## Guanosine nucleotide diphosphate dissociation inhibitor (LOC101261051) in Solanum lycopersicum

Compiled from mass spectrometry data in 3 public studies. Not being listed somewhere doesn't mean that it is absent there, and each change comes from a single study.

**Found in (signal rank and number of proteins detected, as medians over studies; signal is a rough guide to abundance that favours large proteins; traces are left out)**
• stamen: no. 340 of 2100 (1 study)
• leaf: no. 1400 of 2100 (1 study)

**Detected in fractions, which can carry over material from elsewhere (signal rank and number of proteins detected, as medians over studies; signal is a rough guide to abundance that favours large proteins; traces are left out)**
• phloem exudate: no. 490 of 1900 (1 study)